Title: Naa20 (N-alpha-acetyltransferase 20) in Mus musculus [P61600]

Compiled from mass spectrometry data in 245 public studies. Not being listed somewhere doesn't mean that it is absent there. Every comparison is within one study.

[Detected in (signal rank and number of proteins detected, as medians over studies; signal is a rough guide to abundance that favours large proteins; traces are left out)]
pluripotent stem cells; no. 1000 of 7000 (1 study)
MIN6 cells; no. 2000 of 8300 (1 study)
small cell lung cancer cells; no. 1600 of 5700 (1 study)
pancreatic cancer organoids; no. 1700 of 5100 (1 study)
spinal cord stem cell cultures; no. 2200 of 7700 (1 study)
Hepa 1-6 cells; no. 2000 of 6100 (2 studies, 1400 to 2500)
lung adenocarcinoma cells; no. 2000 of 5500 (1 study)
C2C12 myotubes; no. 1900 of 5300 (2 studies, 680 to 3200)
Pfa1 cells; no. 1700 of 4100 (1 study)
immortalized bone marrow-derived macrophages; no. 1900 of 5100 (3 studies, 1800 to 2000)
RAW264.7 cells; no. 2000 of 5300 (3 studies, 1900 to 3000)
small intestine; no. 2100 of 6000 (2 studies, 1600 to 2700)
LM3 cells; no. 2100 of 5800 (1 study)
BMA3.1A7 cells; no. 2100 of 5500 (1 study)
BV-2 cells; no. 2200 of 6100 (4 studies, 1500 to 4000)
N9 microglia; no. 2200 of 6300 (1 study)
peripheral nerve; no. 1500 of 2900 (1 study)
Neuro-2a cells; no. 2300 of 6900 (3 studies, 1700 to 2400)
neural stem cells; no. 2200 of 6000 (2 studies, 1600 to 2800)
reticulocytes; no. 1300 of 2000 (1 study)
cardiomyocytes; no. 2300 of 5500 (1 study)
spinal cord macrophages; no. 2900 of 8400 (1 study)
CLU177 cells; no. 2100 of 4100 (1 study)
Th17 cells; no. 2600 of 6000 (1 study)
neuroblastoma tumor; no. 3000 of 8200 (2 studies, 2700 to 3400)
embryo; no. 2600 of 5700 (1 study)
embryonic stem cells; no. 2500 of 5300 (20 studies, middle half 2100 to 3100)
pericytes; no. 2400 of 5000 (1 study)
cortex; no. 2800 of 6700 (1 study)
pancreatic cancer cells; no. 3000 of 7100 (1 study)
CD8+ T cells; no. 2900 of 6700 (7 studies, 1100 to 5100)
bone marrow-derived macrophages; no. 2800 of 6300 (6 studies, 2100 to 5200)
embryonic fibroblasts; no. 3000 of 6600 (14 studies, middle half 2400 to 3900)
NSC-34 cells; no. 2900 of 6300 (1 study)
lung tumor; no. 2700 of 5500 (1 study)
gastruloids; no. 2600 of 5000 (1 study)
head; no. 2800 of 5800 (1 study)
soleus muscle; no. 2600 of 5000 (3 studies, 2000 to 3200)
hippocampus; no. 3100 of 6800 (7 studies, 2800 to 4400)
Ba/F3 cells; no. 2900 of 5700 (1 study)
C2C12 cells; no. 3000 of 6100 (2 studies, 2000 to 3900)
brown adipose tissue; no. 3000 of 6100 (3 studies, 1000 to 3500)
kidney medullary cells; no. 2500 of 4200 (1 study)
AML cells; no. 2900 of 5600 (1 study)
NIH-3T3 cells; no. 2700 of 4900 (5 studies, 1900 to 3200)
mIMCD-3 cells; no. 2800 of 5100 (2 studies, 2400 to 3200)
Hoxb8 progenitor cells; no. 2700 of 4800 (1 study)
glomeruli; no. 3900 of 9700 (1 study)
peritoneal macrophages; no. 3300 of 6800 (1 study)
CD4+ T cells; no. 3200 of 6600 (4 studies, 3000 to 4000)
activated CD4+ T cells; no. 2700 of 4600 (2 studies, 2400 to 3100)
bEnd.3 cells; no. 2900 of 5300 (2 studies, 2400 to 3400)
colon; no. 3800 of 8800 (3 studies, 3700 to 5100)
right ventricle; no. 2800 of 4800 (2 studies, 2700 to 3000)
gastrocnemius muscle; no. 2800 of 4700 (2 studies, 2600 to 3000)
pancreatic epithelial cells; no. 3000 of 5400 (1 study)
hippocampal neurons; no. 3600 of 7300 (2 studies, 3500 to 3600)
mini-oocytes; no. 3300 of 6000 (1 study)
round spermatids; no. 3300 of 6100 (2 studies, 3200 to 3400)
embryonic cerebral cortex; no. 3300 of 6200 (2 studies, 2700 to 4000)
muscle stem cells; no. 3500 of 6900 (1 study)
IMG microglial cells; no. 3800 of 7700 (2 studies, 3700 to 3900)
cerebellum; no. 3600 of 6900 (3 studies, 3000 to 4100)
left ventricle; no. 3000 of 4800 (3 studies, 2700 to 3900)
activated B cells; no. 3800 of 7800 (2 studies, 3400 to 4200)
dorsal root ganglion; no. 4100 of 8800 (2 studies, 4000 to 4200)
sciatic nerve; no. 3100 of 5000 (2 studies, 1600 to 4500)
immortalized macrophages; no. 3000 of 4900 (1 study)
AML12 cells; no. 3200 of 5600 (2 studies, 2000 to 4500)
quadriceps muscle; no. 2800 of 4200 (2 studies, 2000 to 3700)
podocytes; no. 3800 of 7400 (1 study)
calvarial osteoblasts; no. 3000 of 4800 (1 study)
somites; no. 3800 of 7500 (1 study)
midbrain; no. 3100 of 5100 (1 study)
fibroblasts; no. 3500 of 6400 (2 studies, 3000 to 4100)
thymus; no. 3900 of 7900 (2 studies, 3200 to 4700)
cortical astrocytes; no. 3600 of 6500 (1 study)
LLC cells; no. 3300 of 5500 (1 study)
large intestine; no. 3800 of 7300 (1 study)
T cells; no. 3700 of 6800 (2 studies, 3200 to 4100)
striatum; no. 3200 of 5100 (1 study)
MutuDC cells; no. 3600 of 6400 (1 study)
J774A.1 cells; no. 3500 of 5900 (1 study)
cytotoxic T cells; no. 3700 of 6400 (4 studies, 3200 to 4200)
skeletal muscle; no. 4000 of 7500 (2 studies, 3900 to 4100)
cerebral cortex; no. 3800 of 6900 (4 studies, 2800 to 4300)
anterior presomitic mesoderm; no. 4000 of 7500 (1 study)
brain; no. 4000 of 7400 (9 studies, middle half 3700 to 4600)
bone marrow; no. 4100 of 7600 (2 studies, 3400 to 4800)
heart; no. 3300 of 4900 (7 studies, 2700 to 3900)
gonadal adipose tissue; no. 3800 of 6400 (1 study)
preosteoclasts; no. 3600 of 5600 (1 study)
iKras PDAC cells; no. 3400 of 5100 (1 study)
cortical neurons; no. 3800 of 6200 (2 studies, 3500 to 4200)
hepatoma cells; no. 4600 of 8600 (1 study)
ovary; no. 4500 of 7900 (1 study)
primary myoblasts; no. 3900 of 6000 (1 study)
γδT17 cells; no. 4000 of 6100 (1 study)
spinal cord neural stem cells; no. 3700 of 5400 (1 study)
retina; no. 4000 of 5900 (4 studies, 2000 to 5300)
pancreas; no. 4500 of 7400 (2 studies, 3900 to 5000)
epididymal white adipose tissue; no. 4300 of 6700 (2 studies, 3500 to 5000)
kidney; no. 4500 of 7400 (5 studies, 2700 to 4900)
tenocytes; no. 4100 of 6200 (1 study)
stomach; no. 4600 of 7700 (3 studies, 3300 to 4600)
hypothalamus; no. 4300 of 6700 (4 studies, 3700 to 4800)
liver; no. 4300 of 6900 (12 studies, middle half 3100 to 5100)
testis; no. 4800 of 8400 (3 studies, 4100 to 7000)
spleen; no. 4800 of 8200 (6 studies, 3500 to 5500)
lung; no. 4400 of 7000 (5 studies, 3200 to 6700)
subcutaneous adipose tissue; no. 5000 of 8700 (1 study)
embryo head; no. 4600 of 7400 (1 study)
primary neurons; no. 5100 of 9200 (1 study)
posterior presomitic mesoderm; no. 4600 of 7400 (1 study)
ML-1 cells; no. 4500 of 7000 (1 study)
prefrontal cortex; no. 4300 of 6400 (1 study)
liver sinusoidal endothelial cells; no. 4400 of 6500 (1 study)
lymph node T cells; no. 4600 of 7000 (1 study)
B16-F10 cells; no. 4700 of 7400 (1 study)
MH22a cells; no. 4400 of 6300 (1 study)
subcutaneous white adipose tissue; no. 4600 of 7100 (2 studies, 3700 to 5600)
pancreatic islets; no. 4600 of 7000 (2 studies, 3500 to 5700)
paw skin; no. 4600 of 6900 (2 studies, 4500 to 4700)
hematopoietic progenitor cells; no. 4500 of 6600 (1 study)
visceral adipose tissue; no. 5200 of 8700 (1 study)
kidney tubules; no. 4600 of 6600 (1 study)
bone marrow inflammatory monocytes; no. 4600 of 6700 (1 study)
cultured microglia; no. 4800 of 7000 (1 study)
intestine; no. 5200 of 8000 (1 study)
microglia; no. 5400 of 8500 (2 studies, 4800 to 6000)
blood progenitor cells; no. 5300 of 8300 (1 study)
kidney glomerulus; no. 6000 of 8800 (1 study)

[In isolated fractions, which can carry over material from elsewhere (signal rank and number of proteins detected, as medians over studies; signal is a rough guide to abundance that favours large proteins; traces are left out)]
J774 macrophages, light membranes; no. 540 of 3100 (1 study)

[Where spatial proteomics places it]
60s ribosomal subunit; E14TG2a cells
60S ribosome; E14TG2a cells

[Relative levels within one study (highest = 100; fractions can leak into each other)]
BV-2 cells 100, cultured microglia 20, microglia 3
fractions of neural stem cells: cytosol 100, whole 63, nucleus 48

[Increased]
LPS + IL-4 stimulation vs naive — primary B cells from mouse lymph nodes, activated in culture — 4.3-fold (n=3)
activated vs naive — primary B cells from mouse lymph nodes — 5.8-fold (n=3)
LPS and IL-4 (24 h) vs naive — CD19+ B cells sorted from lymph nodes of adult C57BL/6 mice — 3-fold (n=3)
anti-CD40 (40 h) vs naive — B cells purified from lymph nodes of adult C57BL/6 mice — 2.4-fold (n=3)
anti-CD40 + IL-4 (40 h) vs naive — B cells purified from lymph nodes of adult C57BL/6 mice — 3.3-fold (n=3)
anti-IgM (40 h) vs naive — B cells purified from lymph nodes of adult C57BL/6 mice — 3.7-fold (n=3)
anti-IgM + anti-CD40 (40 h) vs naive — B cells purified from lymph nodes of adult C57BL/6 mice — 4.7-fold (n=3); this study has 2 more such comparisons
CD3/CD28 stimulation for 48 h vs not stimulated, Foxk1 knockout — CD8+ T cells from wild-type mice — 2.4-fold (n=4)
day 3 vs day 0 of reprogramming, CYLD-deficient — mouse embryonic fibroblasts and early iPSC colonies during reprogramming with Yamanaka factors — 1.7-fold (n=3)
72 h of epiblast-like cell induction vs untreated — mouse embryonic stem cells (E14TG2a) differentiated towards epiblast-like cells — 1.5-fold (n=4)
LPS (6 h) vs untreated — immortalized mouse macrophages (wild type) — 2-fold (n=3)
LPS (24 h) vs untreated — immortalized mouse macrophages (wild type) — 2.7-fold (n=3)
LPS (6 h) vs untreated, in MARCKS knockout cells — immortalized mouse macrophages with CRISPR MARCKS knockout — 2.2-fold (n=3)
LPS (24 h) vs untreated, in MARCKS knockout cells — immortalized mouse macrophages with CRISPR MARCKS knockout — 2.4-fold (n=3)
liver-specific Lonp1 knockout vs wild type — liver of mice — 1.9-fold (n=3)
Neisseria OMVs (50 µg/mL, 24 h) vs PBS — mouse macrophages in culture — 1.8-fold (n=3)
LPS vs untreated, in ROSA control knockout cells — RAW264.7-Dox-Cas9 mouse macrophage cells with Cas9 induced by doxycycline — 1.7-fold (n=3)
zygotene vs leptotene spermatocytes — sorted male germ cells from mouse testis — 6.2-fold (n=3)
early pachytene vs zygotene spermatocytes — sorted male germ cells from mouse testis — 1.7-fold (n=3)
cold (5 °C) vs thermoneutral (30 °C), 3 weeks — subcutaneous white adipose tissue of male C57BL/6J mice — 1.8-fold (n=5)

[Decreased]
trametinib plus nintedanib (7 days) vs untreated — secreted proteins in concentrated culture supernatant of mouse 9091 pancreatic cancer cells — 1.6-fold (n=3)
Myc knockout vs control — splenic follicular B cells from mice, sorted and activated in culture with anti-IgM and IL-4 for 24 h — 1.6-fold (n=3)
rapamycin vs no rapamycin, both with anti-IgM + anti-CD40 + IL-4 — primary B cells from mouse lymph nodes, activated in culture — 2.8-fold (n=3)
CYLD-deficient vs wild-type, day 3 of reprogramming — mouse embryonic fibroblasts and early iPSC colonies during reprogramming with Yamanaka factors — 1.7-fold (n=3)
CYLD-deficient vs wild-type, day 4 of reprogramming — mouse embryonic fibroblasts and early iPSC colonies during reprogramming with Yamanaka factors — 1.9-fold (n=3)
day 4 neutrophils vs day 0 progenitors, control cells — neutrophils differentiated from mouse Hoxb8 cells for 4 days vs mouse Hoxb8 cell-derived progenitors, before differentiation — 1.8-fold (n=3)
450 mOsm/l medium vs 350 mOsm/l control, both at 37 °C — quiescent primary lung fibroblasts from mice, grown to confluence in culture — 1.4-fold (n=2)
IgE and IL-4 vs untreated — cultured primary mouse mast cells — 1.8-fold (n=4)
osmotic stress (sucrose 450 mosm/L, 24 h) vs control medium, both mock transfected — mouse embryonic fibroblast (MEF) cells — 3.6-fold (n=5)
tirapazamine-resistant subline (kept in 5 µM tirapazamine) vs parental line — mouse MH22a hepatoma cells — 1.3-fold (n=3)
postnatal day 15 vs day 10 — oocytes isolated from mouse ovaries — 1.7-fold (n=6)
rod-specific Vhl knockout vs control — outer nuclear layer of retinas from 2.5-month-old mice — 3.6-fold (n=6)
fluvastatin pre-treatment vs none, both LPS + IL-4 in cholesterol-free medium — splenic B cells from adult C57BL/6J mice — 2.5-fold (n=4)

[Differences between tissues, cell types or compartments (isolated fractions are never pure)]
MoVes vs large EVs — extracellular vesicles from mouse 4T1 breast cancer cells — 4.3-fold lower (n=3)
dorsal spinal cord vs dorsal root ganglia — Mus musculus — 1.6-fold lower (n=6)
kidney vs liver, ZT4 — Mus musculus nuclear extract — 2.8-fold higher (n=3)
nucleus vs cytosol — mouse neural stem cells — 2.1-fold lower (n=4)
pDC vs cDC2 — Mus musculus — 2.2-fold higher (n=4)
exosomes vs parental cell lysate — Mus musculus T-cell blasts — 5-fold higher (n=3)